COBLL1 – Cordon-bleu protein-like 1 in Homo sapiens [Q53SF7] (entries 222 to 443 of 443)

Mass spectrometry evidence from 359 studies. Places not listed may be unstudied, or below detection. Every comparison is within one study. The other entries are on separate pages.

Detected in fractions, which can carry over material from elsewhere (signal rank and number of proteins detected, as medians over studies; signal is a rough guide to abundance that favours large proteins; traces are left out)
• fibroblasts, organelles (Homo sapiens with Murine respirovirus): rank 820 of 6700 (1 study)
• fibroblasts, nucleus: rank 860 of 6600 (1 study)
• fibroblasts, organelles: rank 910 of 6700 (1 study)
• fibroblasts, nucleus (Homo sapiens with Murine respirovirus): rank 970 of 6600 (1 study)
• cerebral cortex, microvessels: rank 1300 of 6100 (1 study)
• fibroblasts, cytosol (Homo sapiens with Murine respirovirus): rank 1500 of 5900 (1 study)
• fibroblasts, cytosol: rank 1500 of 6100 (1 study)

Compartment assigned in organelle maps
• actin cytoskeleton, cytosol: HEK293 cells

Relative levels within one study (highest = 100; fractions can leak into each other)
• prostate cancer cell lines 100, esophagus cancer cell lines 90, kidney cancer cell lines 80, upper aerodigestive tract cancer cell lines 80, down to soft tissue cancer cell lines 16
• HCC1937 cells 100, HCC70 cells 98, BT-549 cells 81, HCC1569 cells 66, down to HCC1187 cells 34
• CAL-51 cells 100, HCC1419 cells 57, MCF7 cells 46, HCC38 cells 45, down to SUM149PT cells 26
• BT-549 cells 100, MDA-MB-453 cells 90, HCC1937 cells 89, MDA-MB-468 cells 74, down to HCC1599 cells 49
• hepatocytes 100, hepatic stellate cells 1
• embryoid bodies 100, foreskin fibroblasts 49, embryonic stem cells 36
• Caki-2 cells 100, ACHN cells 33, Caki-1 cells 30
• ALL-PO cells 100, CCRF-CEM cells 38, BE-13 cells 30, PEER cells 29, down to COG-LL-402h cells 3
• CAL-33 cells 100, Jurkat cells 12, HEK293T cells 9, SK-N-AS cells 8
• RPE1 cells 100, U2OS cells 72, HEK293T cells 58, HCT116 cells 34
• Hep3B cells 100, SNU-182 cells 83, HepG2 cells 83, Huh7 cells 52, down to SNU-387 cells 4
• HPAC cells 100, Panc 10.05 cells 50, SW1990 cells 43, AsPC-1 cells 39
• HepG2 cells 100, LNCaP cells 74, MCF7 cells 15, GAMG cells 10, down to A549 cells 2
• Hep3B cells 100, SNU-182 cells 83, HepG2 cells 83, Huh7 cells 52, down to PH5CH-LTm cells 1
• IGROV1 cells 100, JHOC-5 cells 19, SK-OV-3 cells 14, A2780 cells 11, down to OVSAHO cells 2

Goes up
• extracellular vesicles isolated from human amniotic fluid; term vs second trimester gestation: 1.8-fold (n=6)
• embryoid bodies differentiated from human hi12 iPSCs vs human hi12 induced pluripotent stem cells; embryoid bodies vs iPSCs: 1.8-fold (n=3)
• embryoid bodies differentiated from human HS980 embryonic stem cells vs human HS980 embryonic stem cells; embryoid body differentiation vs undifferentiated stem cells: 2.7-fold (n=3)
• human GSC456 glioblastoma stem cells; YRDC knockdown vs control knockdown, both in high threonine medium: 1.4-fold (n=4)
• human HEK293T cells; HBO1 overexpression vs empty vector: quantified only in HBO1 overexpression (n=3)
• hepatic progenitor cells (day 9 of differentiation) derived from human embryonic stem cells; HNF4A SUMO consensus motif mutant (K365R, D367A) vs wild type, at day 9: quantified only in Day 9 SUMO mutant (n=4)
• human HT-29 colorectal adenocarcinoma cells; 50 µM mitragynine (24 h) vs DMSO vehicle: 1.6-fold (n=5)
• proliferative early-passage human IMR90 lung fibroblasts; DMAG-17 (3 days) vs untreated: 1.9-fold (n=3)
• human induced pluripotent stem cells differentiated into keratinocytes in culture; day 17 of differentiation vs day 0: 7-fold (n=5)
• human Ff-I01 iPSCs differentiated into hepatocyte-like cells in 2D culture; day 4 of differentiation vs day 0 iPSCs: 2.6-fold (n=2)
• human Ff-I01 iPSCs differentiated into hepatocyte-like cells in 2D culture; day 7 of differentiation vs day 0 iPSCs: 2.1-fold (n=3)
• human Ff-I01 iPSCs differentiated into hepatocyte-like cells in 2D culture; day 9 of differentiation vs day 0 iPSCs: 2.6-fold (n=3)
• human Ff-I01 iPSCs differentiated into hepatocyte-like cells in 2D culture; day 11 of differentiation vs day 0 iPSCs: 3.2-fold (n=3); this study has 3 more such comparisons
• human jejunal enteroids derived from adult stem cells; apical-out suspension culture vs Matrigel culture, both in differentiation medium for 6 days: 5.8-fold (n=4)
• human JMSU1 bladder cancer cells; erdafitinib-resistant vs parental: 1.8-fold (n=3)
• human MCF7 breast cancer cells; tamoxifen-resistant (TAMR) vs parental, both serum-starved and unstimulated: 1.7-fold (n=3)
• human MCF7 breast cancer cells; tamoxifen-resistant (TAMR) cells with 4-hydroxytamoxifen vs parental cells in normal medium: 1.7-fold (n=3)
• human OCI-Ly7 diffuse large B cell lymphoma cells; EZH2 inhibitor vs DMSO: 1.6-fold (n=4)
• pancreatic cells differentiated in vitro from human embryonic stem cell line HUES8; day 59 duct-like organoids vs day 13 pancreatic progenitors: 2.2-fold (n=3)
• human PaTu-8902 pancreatic cancer cells; 5 uM brequinar (24 h) vs DMSO: 1.5-fold (n=3)
• human RC-K8 lymphoma cell clones; ZNF217 knockout vs wild type: 1.8-fold (n=4)
• human RPE1 cells arrested in G1 with palbociclib; palbociclib alone (enlarged) vs palbociclib plus Torin1 for 6 days: 1.4-fold (n=3)
• human SH-SY5Y neuroblastoma cells; differentiated vs undifferentiated, wild type: 3.1-fold (n=3)
• human naive pluripotent stem cells differentiated in 2D culture toward trophectoderm; 2% DMSO vs N2B27 medium without DMSO: 1.8-fold
• human U251 glioblastoma cells; 10 µM ALGERNON (72 h) vs untreated: 4.5-fold (n=3)
• human U251 glioblastoma cells under continuous temozolomide treatment; temozolomide for 6 days vs untreated: 1.5-fold (n=5)
• human WI-38 fibroblast cells; aging vs control: 2.6-fold

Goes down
• human 22Rv1 prostate cancer cells vs human RWPE-1 benign prostate epithelial cells; 22Rv1 prostate cancer cells vs benign RWPE-1 cells, both in MEM: 3.8-fold (n=3)
• primary B cells isolated from human peripheral blood and cultured; EBV infection (2 days) vs uninfected: 2.3-fold (n=3)
• primary B cells isolated from human peripheral blood and cultured; EBV infection (4 days) vs uninfected: 12-fold (n=3)
• primary B cells isolated from human peripheral blood and cultured; EBV infection (7 days) vs uninfected: 27-fold (n=3)
• primary B cells isolated from human peripheral blood and cultured; EBV infection (14 days) vs uninfected: 44-fold (n=3)
• primary B cells isolated from human peripheral blood and cultured; EBV infection (28 days) vs uninfected: 40-fold (n=3)
• FACS-sorted erythroid cells from in vitro differentiation of human CD34+ hematopoietic stem and progenitor cells; orthochromatic stage vs polychromatophilic stage: quantified only in Poly (n=4)
• patient-derived GNS166 glioma stem cells cultured as adherent neural stem cell cultures; 5 µM FRB44 vs untreated: 1.9-fold (n=4)
• patient-derived GNS166 glioma stem cells cultured as adherent neural stem cell cultures; 5 µM FRB56 vs untreated: 2.1-fold (n=4)
• human HaCaT keratinocytes; high-irradiance red light vs dark control: quantified only in control (n=4)
• human HEK293 wild-type cells; hypoxia (1% O2, 1 week) vs normoxia (21% O2): 1.7-fold (n=3)
• human HEK293T cells; MG132 vs DMSO in complete medium: 1.5-fold (n=4)
• human HEK293T cells; MG132 vs DMSO in cysteine-free medium: 1.8-fold (n=4)
• human HFF-1 foreskin fibroblasts; HCMV infection (72 h) vs mock, in wild-type cells: 2-fold (n=4)
• human HFF-1 foreskin fibroblasts; HCMV infection (48 h) vs mock, in ZAP knockout cells: 1.7-fold (n=4)
• human HFF-1 foreskin fibroblasts; HCMV infection (72 h) vs mock, in ZAP knockout cells: 3.2-fold (n=4)
• human HMC3 microglia cells; PLD3 knockout vs wild type: 1.5-fold (n=3)
• NP-40-insoluble fraction of human IMR90 lung fibroblasts; replicative senescent vs proliferative: 2.1-fold (n=4)
• NP-40-insoluble fraction of human IMR90 lung fibroblasts; replicative senescent vs proliferative, both ATP-supplemented: 1.6-fold (n=4)
• human induced pluripotent stem cells differentiated into keratinocytes in culture; passage 0 vs day 17 of differentiation: 2.8-fold (n=5)
• human NGN3-inducible iPSC-derived neurons (NGN3m line) differentiated in culture; day 5 vs day 3 of doxycycline-induced NGN3 differentiation: 1.5-fold (n=3)
• liver tissue from patients with hepatocellular carcinoma; hepatocellular carcinoma tumor vs adjacent non-tumor tissue: 3.3-fold (n=124)
• liver tissue of hepatocellular carcinoma patients; hepatocellular carcinoma tumor vs matched adjacent non-tumor tissue: 3.5-fold (n=8)
• formalin-fixed paraffin-embedded liver tissue from patients with hepatocellular carcinoma; lymphocyte-rich hepatocellular carcinoma vs adjacent normal tissue: 2.1-fold (n=13)
• immune cell-depleted cell pellets (tumor, hepatocyte and stromal cells) from liver tissue of patients with hepatocellular carcinoma; hepatocellular carcinoma tumor vs adjacent non-tumorous liver: 2.8-fold (n=29)
• lung tissue of non-small cell lung cancer patients; lung tumor vs normal tumor-adjacent tissue: 1.6-fold (n=25)
• human MCF10A cells; TGF-β1 (10 days) vs untreated: 2.4-fold (n=2)
• human MCF-7 breast cancer cells FACS-sorted from 3D spheroids; co-culture with neural progenitor cells vs spheroids alone: 1.3-fold (n=4)
• human MCF7 breast cancer cells; STARD7 shRNA knockdown vs control shRNA: 1.9-fold (n=3)
• formalin-fixed paraffin-embedded pancreas tissue from people; pancreatoblastoma vs normal: 2-fold (n=9)
• human PC3 prostate cancer cells vs human RWPE-1 benign prostate epithelial cells; PC3 prostate cancer cells vs benign RWPE-1 cells, both in MEM: 4.2-fold (n=3)
• laser-microdissected cells from formalin-fixed prostate tissue of a patient with signet ring cell carcinoma; signet ring carcinoma cells vs non-cancerous epithelial cells: 2.3-fold (n=3)
• human ReNcell neural stem cells differentiated into neurons; day 3 vs day 0 of neuronal induction, 2D culture: 1.9-fold (n=2)
• in vitro differentiated human SGBS adipocytes; 10 µM TBBPS vs DMSO (8 days): 1.6-fold (n=4)
• human SH-SY5Y neuroblastoma cells; differentiation for 10 days vs undifferentiated, wild type: 1.7-fold (n=3)
• human UM-Chor1 chordoma cells expressing Cas9; TBXT-inhibiting DARPin D4 vs control DARPin E3_5, both with non-targeting sgRNA: 2.6-fold (n=3)
• human UM-Chor1 chordoma cells expressing Cas9; TBXT-inhibiting DARPin D4 vs control DARPin E3_5, both with IGFBP3 knockout: 2.6-fold (n=3)
• human VL-17A cells (HepG2 derivative overexpressing alcohol dehydrogenase and CYP2E1); 100 mM ethanol for 48 h vs untreated: 1.8-fold (n=5)

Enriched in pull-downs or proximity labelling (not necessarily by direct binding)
• BioID streptavidin pull-downs from human HEK293T cells; TRMT112-BirA* pull-down vs BirA* alone: 2.9-fold (n=5)
• BioID streptavidin pull-downs from human HEK293T cells; TRMT112-BirA* pull-down vs eGFP-BirA*: 7.2-fold (n=5)
• streptavidin pull-downs of biotinylated proteins from human RPE1 cells stably expressing mCherry-p62; miniTurbo-mCherry-p62 proximity labelling vs mCherry-p62 without miniTurbo: 2.3-fold (n=4)

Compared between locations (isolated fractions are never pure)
• Homo sapiens; primary adipocytes vs stromal vascular fraction: 3.4-fold higher (n=7)
• cortical brain tissue of healthy adult humans; isolated cerebral vessels vs bulk cortical tissue: 5.4-fold higher (n=4)
• Homo sapiens; foreskin fibroblasts vs HS980 embryonic stem cells: 1.4-fold higher (n=3)
• Homo sapiens; immortalized HCMEC/D3 cells vs primary HBMVEC: 1.7-fold lower (n=3)
• Homo sapiens; hepatic stellate cells vs hepatocytes: 73-fold lower (n=3)
• Homo sapiens; HepG2 cells vs PH5CH hepatocytes: 4.5-fold higher (n=3)
• Homo sapiens; HT-29 cells vs iPSCs: 6.2-fold higher (n=3)
• Homo sapiens; liver sinusoidal endothelial cells vs hepatocytes: quantified only in Hepatocytes (n=3)
• Homo sapiens; ductal organoids vs exocrine tissue: 3.4-fold lower (n=2)
• Homo sapiens; islets vs exocrine tissue, non-pregnant: 1.9-fold lower (n=6)
• Homo sapiens; PC3 vs 22RV1 cells, both vehicle controls in full medium: 4.7-fold lower (n=2)
• Homo sapiens; visceral vs subcutaneous adipose tissue: 1.9-fold lower (n=32)
• Homo sapiens; whole adipose tissue vs stromal vascular fraction: 3.1-fold higher (n=7)

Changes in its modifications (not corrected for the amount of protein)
• K1097 acetylation (Q53SF7): human HAP1 cells; HDAC3 knockout with catalytically inactive HDAC3 vs wild type: 1.7-fold lower (n=3)
• S1070 phosphorylation (Q53SF7): human A549 cells; HBSS starvation (1 h) vs fed DMEM: 2.5-fold higher (n=6)
• S1070 phosphorylation (Q53SF7): human BT-474 cells; 10% serum (10 min) vs untreated: 2.3-fold lower (n=4)
• S1070 phosphorylation (Q53SF7): human HaCaT cells; 10% serum (10 min) vs untreated: 2.1-fold higher (n=4)
• S1070 phosphorylation (Q53SF7): human foreskin fibroblast HFF-1 cells; monkeypox virus infection (12 h) vs mock: 1.6-fold higher (n=5)
• S1070 phosphorylation (Q53SF7): human ML-1 cells; 10% serum (10 min) vs untreated: 2-fold higher (n=4)
• S1070 phosphorylation (Q53SF7): human RPE1 epithelial cells; DYRK1B-SFB overexpression (doxycycline, 36 h) vs DYRK1B control line: 1.5-fold lower (n=2)
• S1070 phosphorylation (Q53SF7): human skin-derived mast cells cultured from skin; SCF (8 min) vs untreated: 1.7-fold higher (n=3)
• S1070 phosphorylation (Q53SF7): human skin-derived mast cells cultured from foreskin tissue; SCF (8 min) vs untreated: 1.7-fold higher (n=3)
• S1117 phosphorylation (Q53SF7): human ML-1 cells; 10% serum (10 min) vs untreated: 63-fold higher (n=4)
• S164 phosphorylation (Q53SF7): human HaCaT cells; 10% serum (10 min) vs untreated: 11-fold lower (n=4)
• S204 phosphorylation (Q53SF7): human cardiac myocytes (HCM) in culture; 10% serum (10 min) vs untreated: 7.5-fold lower (n=4)
• S222 phosphorylation (Q53SF7): human cardiac myocytes (HCM) in culture; 10% serum (10 min) vs untreated: 2.4-fold lower (n=4)
• S222 phosphorylation (Q53SF7): human HaCaT cells; 10% serum (10 min) vs untreated: 4.1-fold higher (n=4)
• S226 phosphorylation (Q53SF7): human HaCaT cells; 10% serum (10 min) vs untreated: 24-fold lower (n=4)
• S226 phosphorylation (Q53SF7): human RC-K8 lymphoma cell clones; ZNF217 knockout vs wild type: 4-fold higher (n=4)
• S256 phosphorylation (Q53SF7): human 59M ovarian cancer cells; CT45 siRNA vs control siRNA, untreated: 1.8-fold higher (n=4)
• S256 phosphorylation (Q53SF7): human ACHN kidney cancer cells with RICTOR shRNA vs human ACHN kidney cancer cells with scrambled shRNA; RICTOR shRNA vs scrambled shRNA, both after ionizing irradiation: 10-fold higher (n=4)
• S256 phosphorylation (Q53SF7): human HaCaT cells; 10% serum (10 min) vs untreated: 1.7-fold higher (n=4)
• S256 phosphorylation (Q53SF7): human ML-1 cells; 10% serum (10 min) vs untreated: 1.7-fold higher (n=4)
• S256 phosphorylation (Q53SF7): human retinal pigment epithelial cells; USP7 inhibitor (2 h) vs untreated: 1.3-fold higher (n=3)
• S256 phosphorylation (Q53SF7): human retinal pigment epithelial cells; USP7 inhibitor (4 h) vs untreated: 1.4-fold higher (n=2)
• S256 phosphorylation (Q53SF7): human retinal pigment epithelial cells; okadaic acid vs untreated: 1.8-fold higher (n=3)
• S256 phosphorylation (Q53SF7): differentiated human SGBS adipocytes at day 12 vs human SGBS preadipocytes; differentiated adipocytes (solvent) vs preadipocytes: 2.3-fold higher (n=4)
• S256 phosphorylation (Q53SF7): human skin-derived mast cells cultured from skin; SCF (8 min) vs untreated: 2.4-fold lower (n=3)
• S256 phosphorylation (Q53SF7): human skin-derived mast cells cultured from foreskin tissue; SCF (8 min) vs untreated: 2.4-fold lower (n=3)
• S256 phosphorylation (Q53SF7): human U251 glioblastoma cells; 10 µM ALGERNON (72 h) vs untreated: 2.5-fold higher (n=4)
• S305 phosphorylation (Q53SF7): human HaCaT cells; 10% serum (10 min) vs untreated: 5.4-fold higher (n=4)
• S305 phosphorylation (Q53SF7): human RC-K8 lymphoma cell clones; ZNF217 knockout vs wild type: 2-fold higher (n=4)
• S319 phosphorylation (Q53SF7): human cardiac myocytes (HCM) in culture; 10% serum (10 min) vs untreated: 8.4-fold higher (n=4)
• S319 phosphorylation (Q53SF7): human HaCaT cells; 10% serum (10 min) vs untreated: 70-fold higher (n=4)
• S319 phosphorylation (Q53SF7): human HepG2 cells; 10% serum (10 min) vs untreated: 2.7-fold higher (n=4)
• S326 phosphorylation (Q53SF7): human BL-2 Burkitt lymphoma cells; 30 min anti-IgM stimulation vs unstimulated, both with DMSO solvent: 1.7-fold lower (n=2)
• S326 phosphorylation (Q53SF7): human BT-474 cells; 10% serum (10 min) vs untreated: 3.8-fold lower (n=4)
• S326 phosphorylation (Q53SF7): differentiated human SGBS adipocytes at day 12; 2 µM rosiglitazone vs solvent control: 1.8-fold lower (n=4)
• S326 phosphorylation (Q53SF7): human U251 glioblastoma cells; 10 µM ALGERNON (72 h) vs untreated: 2.5-fold higher (n=4)
• S333 phosphorylation (Q53SF7): human RC-K8 lymphoma cell clones; ZNF217 knockout vs wild type: 2.1-fold higher (n=4)
• S344 phosphorylation (Q53SF7): human BL-2 Burkitt lymphoma cells; 30 min anti-IgM stimulation vs unstimulated, both with DMSO solvent: 1.5-fold higher (n=2)
• S344 phosphorylation (Q53SF7): human cardiac myocytes (HCM) in culture; 10% serum (10 min) vs untreated: 2.4-fold higher (n=4)
• S344 phosphorylation (Q53SF7): human DLD-1 cells; 10% serum (10 min) vs untreated: 1.6-fold higher (n=4)
• S344 phosphorylation (Q53SF7): human HaCaT cells; 10% serum (10 min) vs untreated: 2.8-fold higher (n=4)
• S344 phosphorylation (Q53SF7): human hepatocellular carcinoma cells, phosphopeptide-enriched; glucagon vs vehicle: 20-fold higher (n=4)
• S344 phosphorylation (Q53SF7): human skin-derived mast cells cultured from skin; SCF (8 min) vs untreated: quantified only in SCF 8 min (n=3)
• S344 phosphorylation (Q53SF7): human skin-derived mast cells cultured from skin; SCF (30 min) vs untreated: quantified only in SCF 30 min (n=3)
• S344 phosphorylation (Q53SF7): human skin-derived mast cells cultured from foreskin tissue; SCF (8 min) vs untreated: quantified only in SCF 8 min (n=3)
• S344 phosphorylation (Q53SF7): human skin-derived mast cells cultured from foreskin tissue; SCF (30 min) vs untreated: quantified only in SCF 30 min (n=3)
• S344 phosphorylation (Q53SF7): human U251 glioblastoma cells; 10 µM ALGERNON (72 h) vs untreated: 4.9-fold higher (n=4)
• S351 phosphorylation (Q53SF7): human RC-K8 lymphoma cell clones; ZNF217 knockout vs wild type: 1.7-fold higher (n=4)
• S355 phosphorylation (Q53SF7): human DLD-1 cells; 10% serum (10 min) vs untreated: 41-fold higher (n=4)
• S356 phosphorylation (Q53SF7): human RC-K8 lymphoma cell clones; ZNF217 knockout vs wild type: 2.8-fold higher (n=4)
• S366 phosphorylation (Q53SF7): human OVCAR5 ovarian cancer cells; cisplatin for 24 h vs untreated, V5-CT45 cells: 2-fold lower (n=4)
• S438 phosphorylation (Q53SF7): human BL-2 Burkitt lymphoma cells; 30 min anti-IgM stimulation vs unstimulated, both with DMSO solvent: 2.1-fold higher (n=2)
• S438 phosphorylation (Q53SF7): human RPE1 epithelial cells; DYRK1B-SFB overexpression (doxycycline, 36 h) vs DYRK1B control line: 1.7-fold lower (n=2)
• S438 phosphorylation (Q53SF7): human U251 glioblastoma cells; 10 µM ALGERNON (72 h) vs untreated: 4.2-fold higher (n=4)
• S438 and/or S441 phosphorylation (Q53SF7): human 59M ovarian cancer cells; CT45 siRNA vs control siRNA, carboplatin: 1.8-fold higher (n=4)
• S438 and/or S441 phosphorylation (Q53SF7): human DLD-1 cells; 10% serum (10 min) vs untreated: 1.6-fold lower (n=4)
• S441 phosphorylation (Q53SF7): human RC-K8 lymphoma cell clones; ZNF217 knockout vs wild type: 2.5-fold higher (n=4)
• S441 phosphorylation (Q53SF7): human U251 glioblastoma cells; 10 µM ALGERNON (72 h) vs untreated: 3.9-fold higher (n=4)
• S467 phosphorylation (Q53SF7): human RC-K8 lymphoma cell clones; ZNF217 knockout vs wild type: 1.6-fold higher (n=4)
• S483 phosphorylation (Q53SF7): human RC-K8 lymphoma cell clones; ZNF217 knockout vs wild type: 2.4-fold higher (n=4)
• S788 phosphorylation (Q53SF7): human HCT116 cells; Salmonella infection (30 min) vs uninfected: 1.7-fold higher (n=3)
• S788 phosphorylation (Q53SF7): human HCT116 cells; Salmonella infection (2 h) vs uninfected: 2.8-fold higher (n=3)
• S788 phosphorylation (Q53SF7): human HCT116 cells; Salmonella infection for 2 h vs 30 min: 1.6-fold higher (n=3)
• S788 phosphorylation (Q53SF7): human OVCAR-8 ovarian cancer cells; brigatinib (2.5 µM, 24 h) vs untreated: 1.5-fold higher (n=3)
• S788 phosphorylation (Q53SF7): human U251 glioblastoma cells; 10 µM ALGERNON (72 h) vs untreated: 3.9-fold higher (n=4)
• S821 phosphorylation (Q53SF7): human cardiac myocytes (HCM) in culture; 10% serum (10 min) vs untreated: 3-fold higher (n=4)
• S821 phosphorylation (Q53SF7): human skin-derived mast cells cultured from skin; SCF (8 min) vs untreated: quantified only in SCF 8 min (n=3)
• S821 phosphorylation (Q53SF7): human skin-derived mast cells cultured from skin; SCF (30 min) vs untreated: quantified only in SCF 30 min (n=3)
• S821 phosphorylation (Q53SF7): human skin-derived mast cells cultured from foreskin tissue; SCF (8 min) vs untreated: quantified only in SCF 8 min (n=3)
• S821 phosphorylation (Q53SF7): human skin-derived mast cells cultured from foreskin tissue; SCF (30 min) vs untreated: quantified only in SCF 30 min (n=3)
• S911 phosphorylation (Q53SF7): human D425 medulloblastoma cells; Prostetin (250 nM, 1 h) vs DMSO, both stimulated with bFGF: 1.4-fold lower (n=3)
• S911 phosphorylation (Q53SF7): human HCT116 cells; Salmonella infection (30 min) vs uninfected: 2.4-fold higher (n=3)
• S911 phosphorylation (Q53SF7): human HCT116 cells; Salmonella infection (2 h) vs uninfected: 2.7-fold higher (n=3)
• S911 phosphorylation (Q53SF7): human JMSU1 bladder cancer cells; erdafitinib-resistant vs parental: 2.6-fold higher (n=3)
• S911 phosphorylation (Q53SF7): human U251 glioblastoma cells; 10 µM ALGERNON (72 h) vs untreated: 4.6-fold higher (n=4)
• S911 and/or S917 phosphorylation (Q53SF7): human retinal pigment epithelial cells; USP7 inhibitor (2 h) vs untreated: 2.7-fold higher (n=3)
• S911 and/or S917 phosphorylation (Q53SF7): human retinal pigment epithelial cells; USP7 inhibitor (4 h) vs untreated: 3.2-fold higher (n=2)
• S911 and/or S917 phosphorylation (Q53SF7): human retinal pigment epithelial cells; okadaic acid vs untreated: 7.7-fold higher (n=3)
• S917 phosphorylation (Q53SF7): human ACHN kidney cancer cells with RICTOR shRNA vs human ACHN kidney cancer cells with scrambled shRNA; RICTOR shRNA vs scrambled shRNA, both after ionizing irradiation: 6.7-fold higher (n=4)
• S917 phosphorylation (Q53SF7): human BL-2 Burkitt lymphoma cells; 30 min anti-IgM stimulation vs unstimulated, both with DMSO solvent: 1.6-fold higher (n=2)
• S917 phosphorylation (Q53SF7): human cardiac myocytes (HCM) in culture; 10% serum (10 min) vs untreated: 6.2-fold higher (n=4)
• S917 phosphorylation (Q53SF7): human DLD-1 cells; 10% serum (10 min) vs untreated: 21-fold higher (n=4)
• S917 phosphorylation (Q53SF7): human RPE-1 retinal pigment epithelial cells; DYRK1A(WT)-SFB overexpression vs parental: 1.6-fold lower (n=4)
• S917 phosphorylation (Q53SF7): human RPE-1 retinal pigment epithelial cells; kinase-dead DYRK1A(K188R)-SFB vs wild-type DYRK1A-SFB overexpression: 2.2-fold higher (n=4)
• S917 phosphorylation (Q53SF7): human skin-derived mast cells cultured from skin; SCF (8 min) vs untreated: quantified only in SCF 8 min (n=3)
• S917 phosphorylation (Q53SF7): human skin-derived mast cells cultured from skin; SCF (30 min) vs untreated: quantified only in SCF 30 min (n=3)
• S917 phosphorylation (Q53SF7): human skin-derived mast cells cultured from foreskin tissue; SCF (8 min) vs untreated: quantified only in SCF 8 min (n=3)
• S917 phosphorylation (Q53SF7): human skin-derived mast cells cultured from foreskin tissue; SCF (30 min) vs untreated: quantified only in SCF 30 min (n=3)
• S947 phosphorylation (Q53SF7): human OVCAR5 ovarian cancer cells; cisplatin for 24 h vs untreated, V5-CT45 cells: 2.5-fold lower (n=4)
• S947 phosphorylation (Q53SF7): human RC-K8 lymphoma cell clones; ZNF217 knockout vs wild type: 1.8-fold higher (n=4)
• S947 phosphorylation (Q53SF7): human skin-derived mast cells cultured from skin; SCF (8 min) vs untreated: 1.8-fold higher (n=3)
• S947 phosphorylation (Q53SF7): human skin-derived mast cells cultured from skin; SCF (30 min) vs untreated: 2.5-fold higher (n=3)
• S947 phosphorylation (Q53SF7): human skin-derived mast cells cultured from foreskin tissue; SCF (8 min) vs untreated: 1.8-fold higher (n=3)
• S947 phosphorylation (Q53SF7): human skin-derived mast cells cultured from foreskin tissue; SCF (30 min) vs untreated: 2.5-fold higher (n=3)
• S947 phosphorylation (Q53SF7): human U251 glioblastoma cells; 10 µM ALGERNON (72 h) vs untreated: 3.7-fold higher (n=4)
• S998 phosphorylation (Q53SF7): human MIA PaCa-2 pancreatic cancer cells; MRTX1257 (24 h) vs DMSO: 1.6-fold higher (n=4)
• S998 phosphorylation (Q53SF7): human pluripotent stem cells differentiating into cerebral organoids; 4 days vs 0 min of differentiation: 1.7-fold lower (n=4)
• S998 phosphorylation (Q53SF7): human pluripotent stem cells differentiating into cerebral organoids; 8 days vs 0 min of differentiation: 1.4-fold lower (n=4)
• T1056 phosphorylation (Q53SF7): human cardiac myocytes (HCM) in culture; 10% serum (10 min) vs untreated: 6.7-fold higher (n=4)
• T1056 phosphorylation (Q53SF7): human DLD-1 cells; 10% serum (10 min) vs untreated: 4.8-fold higher (n=4)
• T1056 phosphorylation (Q53SF7): human HaCaT cells; 10% serum (10 min) vs untreated: 3.7-fold higher (n=4)
• T1056 phosphorylation (Q53SF7): human foreskin fibroblast HFF-1 cells; monkeypox virus infection (24 h) vs mock: quantified only in MPXV 24 h (n=5)
• T1056 phosphorylation (Q53SF7): human pancreatic islets from an organ donor; GLP-1 (100 nM) vs buffer with 10 mM glucose: 1.8-fold lower (n=4)
• T1072 phosphorylation (Q53SF7): human RC-K8 lymphoma cell clones; ZNF217 knockout vs wild type: 2.4-fold higher (n=4)
• T254 phosphorylation (Q53SF7): human HEK293 cells; 14H SGK inhibitor vs DMSO, both with IGF1: 2.2-fold lower (n=3)
• T260 phosphorylation (Q53SF7): human 59M ovarian cancer cells; CT45 siRNA vs control siRNA, untreated: 1.8-fold higher (n=4)
• T260 phosphorylation (Q53SF7): human HaCaT cells; 10% serum (10 min) vs untreated: 1.6-fold lower (n=4)
• T260 phosphorylation (Q53SF7): human HEK293 cells; 14H SGK inhibitor vs DMSO, both with IGF1: 2.1-fold lower (n=3)
• T260 phosphorylation (Q53SF7): human hepatocellular carcinoma cells, phosphopeptide-enriched; glucagon vs vehicle: 2.5-fold lower (n=4)
• T260 phosphorylation (Q53SF7): human OVCAR5 ovarian cancer cells; cisplatin for 24 h vs untreated, V5-CT45 cells: 4.7-fold higher (n=4)
• T260 phosphorylation (Q53SF7): human U251 glioblastoma cells; 10 µM ALGERNON (72 h) vs untreated: 2.8-fold higher (n=4)
• T269 phosphorylation (Q53SF7): human RC-K8 lymphoma cell clones; ZNF217 knockout vs wild type: 2.9-fold higher (n=4)
• T275 phosphorylation (Q53SF7): differentiated human SGBS adipocytes at day 12 vs human SGBS preadipocytes; differentiated adipocytes (solvent) vs preadipocytes: 4.8-fold higher (n=4)
• T284 phosphorylation (Q53SF7): human skin-derived mast cells cultured from skin; SCF (8 min) vs untreated: 3.3-fold lower (n=3)
• T284 phosphorylation (Q53SF7): human skin-derived mast cells cultured from foreskin tissue; SCF (8 min) vs untreated: 3.3-fold lower (n=3)
• T5 phosphorylation (Q53SF7): human HaCaT cells; 10% serum (10 min) vs untreated: 1.6-fold lower (n=4)
• T662 phosphorylation (Q53SF7): human cardiac myocytes (HCM) in culture; 10% serum (10 min) vs untreated: 3.9-fold lower (n=4)
• T915 phosphorylation (Q53SF7): human BL-2 Burkitt lymphoma cells; 30 min anti-IgM stimulation vs unstimulated, both with DMSO solvent: 1.7-fold higher (n=2)